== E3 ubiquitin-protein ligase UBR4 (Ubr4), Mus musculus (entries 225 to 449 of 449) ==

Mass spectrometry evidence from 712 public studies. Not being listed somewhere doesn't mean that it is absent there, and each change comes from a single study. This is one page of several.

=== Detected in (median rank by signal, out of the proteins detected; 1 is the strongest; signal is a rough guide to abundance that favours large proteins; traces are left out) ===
- Hoxb8-derived macrophages [#1900 of 5100 (2 studies, 1700 to 2200)]
- thymus [#2400 of 7900 (2 studies, 2200 to 2600)]
- aorta [#1700 of 4000 (4 studies, 900 to 2300)]
- stomach [#2400 of 7700 (3 studies, 2200 to 2500)]
- kidney [#2100 of 5800 (19 studies, middle half 1100 to 2600)]
- brainstem [#1900 of 5000 (2 studies, 1700 to 2100)]
- kidney medullary cells [#1800 of 4200 (1 study)]
- intestinal crypts [#1700 of 3800 (2 studies, 730 to 2700)]
- sciatic nerve [#2200 of 6400 (5 studies, 690 to 2700)]
- ventral tegmental area [#1600 of 3200 (1 study)]
- aortic arch [#1100 of 1700 (1 study)]
- tibialis anterior muscle [#1500 of 3000 (1 study)]
- colon [#1800 of 3900 (9 studies, middle half 1100 to 2100)]
- left ventricle [#2000 of 4800 (5 studies, 1300 to 2300)]
- synovial fluid [#1300 of 2000 (1 study)]
- jejunum [#2100 of 5400 (3 studies, 2000 to 2500)]
- J774A.1 cells [#2200 of 5900 (1 study)]
- pancreatic epithelial cells [#2100 of 5400 (1 study)]
- right ventricle [#2000 of 4900 (3 studies, 1300 to 2200)]
- bone marrow-derived dendritic cells [#1600 of 2900 (2 studies, 1500 to 1600)]
- induced regulatory T cells [#1800 of 3800 (1 study)]
- muscle stem cells [#2300 of 5900 (2 studies, 1200 to 3300)]
- microglia [#2200 of 5600 (10 studies, middle half 1800 to 2900)]
- kidney abscess (Mus musculus with Staphylococcus aureus) [#1400 of 2100 (1 study)]
- bone marrow-derived dendritic cells (Mus musculus with Murine coronavirus) [#1500 of 2600 (1 study)]
- brain endothelial cells [#2000 of 4300 (5 studies, 1700 to 2700)]
- back skin [#1800 of 3600 (1 study)]
- Paneth cells [#2000 of 4600 (1 study)]
- nucleus pulposus [#2000 of 4300 (1 study)]
- cultured microglia [#2500 of 7000 (1 study)]
- Paneth cells (Mus musculus with Salmonella enterica) [#2000 of 4600 (1 study)]
- cerebrospinal fluid [#1600 of 2800 (1 study)]
- spinal cord [#1800 of 3400 (4 studies, 1300 to 1900)]
- CT26 cells [#1400 of 2100 (1 study)]
- epididymal white adipose tissue [#2300 of 5500 (4 studies, 1700 to 2900)]
- neuroblastoma tumor [#2900 of 8200 (2 studies, 1900 to 3800)]
- intestine [#2900 of 7600 (3 studies, 1100 to 3900)]
- KP-1 cells [#2000 of 3600 (1 study)]
- 3T3-L1 adipocytes [#1800 of 3000 (1 study)]
- inhibitory forebrain neurons [#2100 of 3800 (1 study)]
- large intestine [#2900 of 7300 (1 study)]
- kidney tubules [#2700 of 6100 (2 studies, 2600 to 2800)]
- pancreatic cancer cells [#2900 of 7100 (1 study)]
- mammary tumor cells [#1800 of 2700 (1 study)]
- forebrain excitatory neurons [#2400 of 4700 (1 study)]
- subcutaneous white adipose tissue [#2800 of 6100 (3 studies, 2100 to 2900)]
- muscle-tendon junction [#2100 of 3400 (1 study)]
- Y1 cells [#2100 of 3400 (1 study)]
- forepaw [#2100 of 3500 (1 study)]
- marginal zone B cells [#2500 of 4900 (1 study)]
- gonadal adipose tissue [#2900 of 6400 (1 study)]
- splenic marginal zone B cells [#2600 of 4900 (1 study)]
- Hoxb8 progenitor cells [#2500 of 4800 (1 study)]
- Hoxb8-derived neutrophils [#2300 of 3900 (1 study)]
- primary hepatocytes [#2600 of 4900 (2 studies, 2100 to 3100)]
- mast cells [#3000 of 6600 (1 study)]
- pancreatic cancer organoids [#2700 of 5100 (1 study)]
- small intestine epithelium [#2400 of 4200 (2 studies, 1800 to 3100)]
- BV-2 cells [#3000 of 6100 (4 studies, 1200 to 3200)]
- GT1-7 cells [#2300 of 3700 (1 study)]
- hippocampal CA pyramidal cell layer [#2300 of 3800 (1 study)]
- dentate gyrus granule cell layer [#2400 of 3700 (1 study)]
- circle of Willis [#2500 of 4000 (1 study)]
- tendon [#2400 of 3600 (1 study)]
- hematopoietic progenitor cells [#3300 of 6600 (1 study)]
- peritoneal macrophages [#3400 of 6800 (1 study)]
- small cell lung cancer cells [#3200 of 5700 (1 study)]
- splenic red pulp macrophages [#3600 of 6400 (1 study)]
- mammary xenograft tumor (Homo sapiens with Mus musculus) [#5800 of 8300 (1 study)]

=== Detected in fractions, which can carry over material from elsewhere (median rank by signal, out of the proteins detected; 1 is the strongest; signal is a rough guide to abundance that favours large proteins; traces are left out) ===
- primary myoblasts, cytoplasm [#40 of 3800 (1 study)]
- brain endothelial cells, extracellular vesicles [#78 of 4900 (1 study)]
- gastrocnemius muscle, soluble fraction [#120 of 4300 (1 study)]
- SCLC cells, extracellular vesicles [#92 of 2300 (1 study)]
- cerebral cortex, synaptoneurosomes [#220 of 8600 (1 study)]
- neocortex, 80S ribosomes [#120 of 2200 (1 study)]
- embryonic stem cells, nucleus [#200 of 4200 (1 study)]
- macrophages, ribosomes [#140 of 1400 (1 study)]
- spinal cord, insoluble fraction [#290 of 3800 (1 study)]
- skeletal muscle, cytosol [#240 of 1500 (1 study)]
- liver, membranes [#300 of 2400 (1 study)]
- dermal microvascular endothelial cells, extracellular vesicles [#370 of 3300 (1 study)]
- M1 myeloid leukemia cells, cell surface [#190 of 800 (1 study)]
- neocortex, polysomes [#300 of 2000 (1 study)]
- stem cells, chromatin [#490 of 4600 (1 study)]
- MH-S cells, extracellular vesicles [#480 of 4300 (1 study)]
- heart, membranes [#510 of 4900 (1 study)]
- MC3T3-E1 osteoblasts, extracellular vesicles [#190 of 650 (1 study)]
- striatum, synaptic membranes [#420 of 3000 (1 study)]
- intestinal organoids, mitochondria [#430 of 2700 (1 study)]
- lung, extracellular vesicles [#440 of 2600 (1 study)]
- pancreas, soluble fraction [#560 of 4000 (1 study)]
- epiblast stem cells, chromatin [#620 of 4000 (1 study)]
- hippocampus, cytosol [#890 of 7800 (1 study)]
- hippocampus, synaptosomes [#720 of 4900 (4 studies, 590 to 1700)]
- liver, post-nuclear supernatant [#640 of 3800 (1 study)]
- liver, cytoplasm [#850 of 6600 (1 study)]
- embryonic fibroblasts, cytoplasm [#470 of 2000 (1 study)]
- brain, membranes [#720 of 4300 (2 studies, 330 to 1100)]
- embryonic fibroblasts, membranes [#670 of 3700 (1 study)]
- cortical neurons, membranes [#480 of 1900 (1 study)]
- cerebral cortex, cytosol [#1000 of 8200 (1 study)]
- pancreatic cancer cells, culture medium [#610 of 2800 (1 study)]
- C2C12 cells, cytoplasm [#970 of 6900 (1 study)]
- striatum synaptosomes, synaptosomes [#600 of 2500 (1 study)]
- cerebral cortex, synaptosomes [#970 of 6400 (2 studies, 580 to 1400)]
- brain, synaptoneurosomes [#800 of 4300 (1 study)]
- heart, decellularized extracellular matrix [#630 of 2600 (1 study)]
- embryonic stem cells, cytosol [#740 of 3300 (1 study)]
- small intestinal epithelial cells, cytosol [#900 of 4900 (1 study)]
- heart left ventricle, soluble fraction [#790 of 3800 (1 study)]
- astrocytes, culture medium [#750 of 3400 (1 study)]
- T-cell blasts, T-cell immunological synaptosomes [#750 of 3300 (1 study)]
- bone marrow, cytoplasm [#1200 of 7300 (1 study)]
- T-cell blasts, exosomes [#800 of 3100 (1 study)]
- brain, synaptic vesicles [#840 of 3100 (1 study)]
- 9091 pancreatic cancer cells, culture medium [#800 of 2700 (1 study)]
- brain, extracellular vesicles [#960 of 3700 (1 study)]
- brown adipose tissue, mitochondria [#1000 of 4300 (1 study)]
- retina, membranes [#1000 of 4200 (1 study)]
- cancer-associated fibroblasts, culture medium [#950 of 3400 (1 study)]
- pluripotent stem cells, chromatin [#1200 of 5600 (1 study)]
- mesothelial cells, cytosol [#1100 of 4200 (1 study)]
- E0771 LM2 cells, plasma membrane [#1000 of 3300 (1 study)]
- lung, nuclear extract [#1500 of 7400 (1 study)]
- bone marrow neutrophils, neutrophil extracellular traps [#1200 of 4600 (1 study)]
- bone marrow neutrophils, neutrophil extracellular traps (Mus musculus with SFTS virus) [#1200 of 4200 (1 study)]
- brain and spinal cord, myelin [#1300 of 4400 (1 study)]
- liver, nuclear extract [#1800 of 6500 (1 study)]
- striatum, synaptosomes [#2000 of 7800 (1 study)]

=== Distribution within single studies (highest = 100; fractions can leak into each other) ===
- spleen 100, thymus 3
- cultured microglia 100, BV-2 cells 69, microglia 31
- spleen 100, lung 98, bone marrow 97, brain 86, down to kidney 33
- dorsal spinal cord 100, dorsal root ganglion 88, paw skin 46, sciatic nerve 37
- fractions of neural stem cells: cytosol 100, whole 58, nucleus 15
- fractions of 4T1 cells: small extracellular vesicles 100, large extracellular vesicles 57, blebbisomes 36, 2800 g pellet 32, down to motile vesicles 11

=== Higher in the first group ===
- B cells purified from lymph nodes of adult C57BL/6 mice; anti-CD40 + IL-4 (40 h) vs naive: 1.6x (n=3)
- bone marrow-derived macrophages from C57BL/6 mice differentiated in culture with M-CSF; PGN4.9 nanoadjuvant vs no nanoadjuvant, in IL-4-polarised macrophages: 2.6x (n=3)
- epididymal visceral white adipose tissue of mice; 8 weeks high-fat diet vs 8 weeks regular chow: 3x (n=5)
- epididymal visceral white adipose tissue of mice; 4 weeks high-fat diet then 4 weeks chow vs 8 weeks regular chow: 2.9x (n=5)
- cytoplasmic fraction of livers from 3-month-old C57BL/6 mice; hepatocyte-specific Atg7 knockout vs control: 1.7x
- mouse macrophages in culture; Neisseria OMVs (50 µg/mL, 24 h) vs PBS: 1.6x (n=3)
- purified monocytic myeloid-derived suppressor cells differentiated ex vivo from bone marrow of C57BL/6 mice vs ex vivo differentiated bone marrow-derived myeloid cells of C57BL/6 mice cultured in B16F0-MCSF conditioned medium; monocytic MDSC vs TAM: 3x (n=3)
- oocytes isolated from mouse ovaries; postnatal day 5 vs day 2: 2x (n=6)

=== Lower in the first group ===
- secreted proteins in concentrated culture supernatant of mouse 9091 pancreatic cancer cells; trametinib plus nintedanib (7 days) vs untreated: 2x (n=3)
- blastocysts from C57BL/6J female x PWK/PhJ male mice, cultured in vitro from 8-cell embryos vs full-grown oocytes of C57BL/6J female mice; blastocyst vs full-grown oocyte: 1.9x (n=2)
- EpCAM+ colonic epithelial cells sorted from distal colon of C57BL/6 mice; wild-type C. rodentium-attached cells (6 dpi) vs uninfected: 1.3x (n=3)
- EpCAM+ colonic epithelial cells sorted from distal colon of C57BL/6 mice; CRM12 C. rodentium-attached cells (6 dpi) vs uninfected: 1.4x (n=3)
- ribosome-associated proteins enriched by RAPIDASH from mouse E14 embryonic stem cells vs ribosome-containing sucrose cushion pellet from mouse E14 embryonic stem cells; RAPIDASH eluate vs sucrose cushion pellet: 2x (n=3)
- mouse embryonic fibroblast (MEF) cells; osmotic stress (sucrose 450 mosm/L, 24 h) vs control medium, both mock transfected: 1.5x (n=5)
- oocyte-like cells (mini-oocytes) induced in culture from mouse embryonic stem cells vs fully grown oocytes collected from ovaries of mice; 4F mini-oocytes (day 21) vs in vivo fully grown oocytes: 1.8x (n=3)
- oocyte-like cells (mini-oocytes) induced in culture from mouse embryonic stem cells vs fully grown oocytes collected from ovaries of mice; 8F mini-oocytes (day 21) vs in vivo fully grown oocytes: 1.8x (n=3)
- testes of adult mice; Mov10l1 conditional knockout vs littermate control: 1.8x (n=5)

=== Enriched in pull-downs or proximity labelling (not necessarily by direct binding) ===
- immunoprecipitates from the cytoplasmic fraction of mouse B16 melanoma cells; anti-EZH2 pull-down vs IgG control: quantified only in EZH2 IP (n=3)
- Strep-Tactin pull-downs from short-term expanded primary CD4+ T cells of mice; CD5-OST pull-down vs wild-type control pull-down, anti-CD3 and anti-CD4 stimulation for 30 s: 5.5x (n=3)
- Strep-Tactin pull-downs from short-term expanded OT-I CD8+ T cells of mice; CD3ζ-OST pull-down vs untagged control, both stimulated with N4 for 30 s: 2.4x (n=3)
- nuclear extracts of mouse embryonic stem cells incubated with beads; Klf2 pull-down vs control pull-down: quantified only in Klf2 pull-down (n=2, technical repeats)
- anti-FLAG pull-downs from Eif4a2-knockout mouse embryonic stem cells; FLAG-Eif4a2 PTC pull-down vs empty FLAG vector: 140x (n=3)
- phagosome lumen proximity-labeling pull-downs from immortalized mouse bone marrow-derived macrophages; HRP-coated E. coli phagosome labeling vs unlabeled E. coli control: 3.2x (n=3)
- pull-downs with biotinylated peptides from sciatic nerve axoplasm of mice; R4 peptide pull-down vs N4 control peptide pull-down: 28x (n=3)

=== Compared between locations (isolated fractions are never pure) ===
- extracellular vesicles from mouse 4T1 breast cancer cells; MoVes vs small EVs: 8.5x lower (n=3)
- extracellular vesicles from mouse 4T1 breast cancer cells; MoVes vs large EVs: 6.2x lower (n=3)
- Mus musculus; brain capillary fraction vs whole brain lysate: 1.8x lower (n=4)
- Mus musculus; isolated brain endothelial cells vs full brain tissue: 1.6x lower (n=4)
- Mus musculus synaptic membranes; cerebellum vs hippocampus, males: 2.2x lower (n=4)
- Mus musculus; GFP-positive interneurons vs GFP-negative cells, both sham: 2.5x higher (n=6)
- Mus musculus nuclear extract; kidney vs liver, ZT4: 1.5x lower (n=3)
- Mus musculus nuclear extract; kidney vs liver, ZT7: 1.6x lower (n=3)
- mouse neural stem cells; nucleus vs whole cell input: 3.9x lower (n=4)
- mouse neural stem cells; nucleus vs cytosol: 6.7x lower (n=4)
- Mus musculus T-cell blasts; TIS vs parental cell lysate: 1.7x higher (n=3)
- Mus musculus T-cell blasts; exosomes vs parental cell lysate: 2.3x higher (n=3)
- Mus musculus T-cell blasts; TIS vs parental cell lysate: 2.3x higher (n=3)
- Mus musculus T-cell blasts; exosomes vs parental cell lysate: 2.1x higher (n=3)
- Mus musculus; thymus vs spleen: 34x lower (n=3)

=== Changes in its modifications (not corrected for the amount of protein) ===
- S1753 phosphorylation (A2AN08): mouse embryonic fibroblast lysate immobilized on beads, on-bead in vitro kinase assay; wild-type ULK1 vs kinase-dead ULK1: 28x higher (n=3)
- S1759 phosphorylation (A2AN08): mouse Ba/F3 pro-B cells expressing JAK2; ruxolitinib and EPO vs EPO alone, wild-type JAK2: 1.7x lower (n=4)
- S1759 phosphorylation (A2AN08): mouse embryonic stem cells (E14TG2a) differentiated towards epiblast-like cells; 1 h of epiblast-like cell induction vs untreated: 11x lower (n=4)
- S1759 phosphorylation (A2AN08): mouse embryonic stem cells (E14TG2a) differentiated towards epiblast-like cells; 24 h of epiblast-like cell induction vs untreated: 14x lower (n=4)
- S1759 phosphorylation (A2AN08): mouse embryonic stem cells (E14TG2a) differentiated towards epiblast-like cells; 72 h of epiblast-like cell induction vs untreated: 17x lower (n=4)
- S1759 phosphorylation (A2AN08): hippocampus of adult male C57BL/6N mice; pilocarpine-induced status epilepticus vs mock treatment, both 4 h after, diazepam given to both: 1.4x higher (n=4)
- S178 phosphorylation (A2AN08): mouse 3T3-L1 adipocytes differentiated in culture; dexamethasone vs untreated, both unstimulated: 2.1x lower (n=4)
- S178 phosphorylation (A2AN08): mouse Ba/F3 pro-B cells expressing JAK2; ruxolitinib and EPO vs EPO alone, wild-type JAK2: 1.5x lower (n=4)
- S178 phosphorylation (A2AN08): mouse Ba/F3 cells expressing FLT3-ITD with the insertion in the juxtamembrane domain; quizartinib (24 h) vs untreated: 2.1x lower (n=4)
- S178 phosphorylation (A2AN08): Erk1-knockout, Erk2-null mouse embryonic stem cells expressing analogue-sensitive Erk2 Q103A and inducible cRAF-ErT2; 4OHT induction of cRAF-ErT2 (2 h) vs non-induced, both with DMSO: 1.5x higher (n=3)
- S178 phosphorylation (A2AN08): Erk1-knockout, Erk2-null mouse embryonic stem cells expressing analogue-sensitive Erk2 Q103A and inducible cRAF-ErT2; 1-NM-PP1 vs DMSO pretreatment, both with 4OHT induction: 1.4x lower (n=3)
- S181 phosphorylation (A2AN08): Erk1-knockout, Erk2-null mouse embryonic stem cells expressing analogue-sensitive Erk2 Q103A and inducible cRAF-ErT2; 4OHT induction of cRAF-ErT2 (2 h) vs non-induced, both with DMSO: 1.7x higher (n=3)
- S1876 phosphorylation (A2AN08): mouse Ba/F3 pro-B cells expressing JAK2; EPO vs untreated, wild-type JAK2: 2.3x higher (n=4)
- S1876 phosphorylation (A2AN08): mouse Ba/F3 pro-B cells expressing JAK2; ruxolitinib and EPO vs EPO alone, wild-type JAK2: 1.8x lower (n=4)
- S208 phosphorylation (A2AN08): mouse Ba/F3 cells expressing FLT3-ITD with the insertion in the juxtamembrane domain; quizartinib (24 h) vs untreated: 1.9x lower (n=4)
- S208 phosphorylation (A2AN08): mouse embryonic stem cells (E14TG2a) differentiated towards epiblast-like cells; 6 h of epiblast-like cell induction vs untreated: quantified only in 6 h (n=4)
- S208 phosphorylation (A2AN08): Erk1-knockout, Erk2-null mouse embryonic stem cells expressing analogue-sensitive Erk2 Q103A and inducible cRAF-ErT2; 4OHT induction of cRAF-ErT2 (2 h) vs non-induced, both with DMSO: 1.6x higher (n=3)
- S208 phosphorylation (A2AN08): Erk1-knockout, Erk2-null mouse embryonic stem cells expressing analogue-sensitive Erk2 Q103A and inducible cRAF-ErT2; 1-NM-PP1 vs DMSO pretreatment, both with 4OHT induction: 1.6x lower (n=3)
- S208 and/or S212 phosphorylation (A2AN08): hearts of 15-week-old male FVB mice; ErbB2 knock-in with ERRα knockout vs wild type: quantified only in Wild type (n=5)
- S212 phosphorylation (A2AN08): mouse embryonic stem cells (E14TG2a) differentiated towards epiblast-like cells; 6 h of epiblast-like cell induction vs untreated: quantified only in 6 h (n=4)
- S212 phosphorylation (A2AN08): Erk1-knockout, Erk2-null mouse embryonic stem cells expressing analogue-sensitive Erk2 Q103A and inducible cRAF-ErT2; 4OHT induction of cRAF-ErT2 (2 h) vs non-induced, both with DMSO: 1.6x higher (n=3)
- S212 phosphorylation (A2AN08): Erk1-knockout, Erk2-null mouse embryonic stem cells expressing analogue-sensitive Erk2 Q103A and inducible cRAF-ErT2; 1-NM-PP1 vs DMSO pretreatment, both with 4OHT induction: 1.7x lower (n=3)
- S2715 phosphorylation (A2AN08): mouse embryonic stem cells (E14TG2a) differentiated towards epiblast-like cells; 72 h of epiblast-like cell induction vs untreated: 4.1x higher (n=4)
- S2715 phosphorylation (A2AN08): mouse NMuMG mammary epithelial cells stably expressing the indicated construct; Fgfr2 lacking exon 18 overexpression vs GFP: 2x lower (n=4)
- S2719 phosphorylation (A2AN08): mouse 3T3-L1 adipocytes differentiated in culture; dexamethasone vs untreated, both unstimulated: 2x lower (n=4)
- S2719 phosphorylation (A2AN08): mouse embryonic stem cells (E14TG2a) differentiated towards epiblast-like cells; 6 h of epiblast-like cell induction vs untreated: 4.3x higher (n=4)
- S2741 phosphorylation (A2AN08): ULK1/ULK2 double knockout mouse embryonic fibroblasts; human ULK1 re-expression vs vector control, both starved in HBSS: 9.1x higher (n=5)
- S2889 phosphorylation (A2AN08): mouse Ba/F3 pro-B cells expressing JAK2; EPO vs untreated, wild-type JAK2: 1.8x higher (n=4)
- S2892 phosphorylation (A2AN08): mouse Ba/F3 pro-B cells expressing JAK2; EPO vs untreated, wild-type JAK2: 2.6x higher (n=4)
- S3111 phosphorylation (A2AN08): mouse Ba/F3 pro-B cells expressing JAK2; JAK2 V617F vs wild-type JAK2, both untreated: 2.3x lower (n=4)
- S3111 phosphorylation (A2AN08): mouse Ba/F3 pro-B cells expressing JAK2 V617F; Ybx1 shRNA knockdown vs non-targeting shRNA: 2.9x higher (n=4)
- S3111 phosphorylation (A2AN08): mouse Ba/F3 cells expressing FLT3-ITD with the insertion in the juxtamembrane domain; quizartinib (24 h) vs untreated: 1.8x higher (n=4)
- S3336 phosphorylation (A2AN08): ULK1/ULK2 double knockout mouse embryonic fibroblasts; HBSS starvation (1 h) vs fed DMEM, in ULK1-re-expressing cells: 1.5x higher (n=5)
- S3336 phosphorylation (A2AN08): ULK1/ULK2 double knockout mouse embryonic fibroblasts; human ULK1 re-expression vs vector control, both starved in HBSS: 6.3x higher (n=5)
- S362 phosphorylation (A2AN08): mouse 3T3-L1 adipocytes differentiated in culture; insulin (100 nM, 10 min) vs no insulin, in control cells: quantified only in control insulin (n=6)
- S362 phosphorylation (A2AN08): mouse 3T3-L1 adipocytes differentiated in culture; dexamethasone vs untreated, both insulin-stimulated: 2.1x lower (n=4)
- S362 phosphorylation (A2AN08): mouse Ba/F3 pro-B cells expressing JAK2; ruxolitinib and EPO vs EPO alone, wild-type JAK2: quantified only in WT EPO (n=4)
- S362 phosphorylation (A2AN08): hippocampus of adult male C57BL/6N mice; pilocarpine-induced status epilepticus vs mock treatment, both 4 h after, diazepam given to both: 2x higher (n=4)
- S362 phosphorylation (A2AN08): hippocampus of adult male C57BL/6N mice; pilocarpine-induced status epilepticus vs mock treatment, both 24 h after, diazepam given to both: 1.5x higher (n=4)
- S362 phosphorylation (A2AN08): quiescent primary lung fibroblasts from mice, grown to confluence in culture; 32 °C vs 37 °C, both in 350 mOsm/l medium: 1.8x lower (n=2)
- S362 phosphorylation (A2AN08): mouse NMuMG mammary epithelial cells stably expressing the indicated construct; Fgfr2 lacking exon 18 overexpression vs GFP: 4.2x higher (n=4)
- S457 phosphorylation (A2AN08): mouse 3T3-L1 adipocytes differentiated in culture; chronic insulin vs untreated, both insulin-stimulated: 1.8x lower (n=4)
- S457 phosphorylation (A2AN08): mouse 3T3-L1 adipocytes differentiated in culture; dexamethasone vs untreated, both insulin-stimulated: 1.6x lower (n=4)
- S457 phosphorylation (A2AN08): mouse 3T3-L1 adipocytes differentiated in culture; dexamethasone vs untreated, both unstimulated: 2.4x lower (n=4)
- S619 phosphorylation (A2AN08): ULK1/ULK2 double knockout mouse embryonic fibroblasts; HBSS starvation (1 h) vs fed DMEM, in ULK1-re-expressing cells: 1.7x higher (n=5)
- S620 phosphorylation (A2AN08): ULK1/ULK2 double knockout mouse embryonic fibroblasts; HBSS starvation (1 h) vs fed DMEM, in ULK1-re-expressing cells: 1.7x higher (n=5)
- T2712 phosphorylation (A2AN08): 3T3-L1 adipocytes differentiated in culture from fibroblasts; insulin stimulation vs no insulin, both untreated: 2.4x lower (n=4)
- T2712 phosphorylation (A2AN08): mouse 3T3-L1 adipocytes differentiated in culture; chronic insulin vs untreated, both insulin-stimulated: 1.9x higher (n=4)
- T2712 phosphorylation (A2AN08): mouse 3T3-L1 adipocytes differentiated in culture; TNF vs untreated, both insulin-stimulated: 3.1x higher (n=4)
- T2712 phosphorylation (A2AN08): mouse Ba/F3 pro-B cells expressing JAK2; EPO vs untreated, wild-type JAK2: 1.9x lower (n=4)
- T2712 phosphorylation (A2AN08): mouse Ba/F3 pro-B cells expressing JAK2; ruxolitinib and EPO vs EPO alone, wild-type JAK2: 1.7x higher (n=4)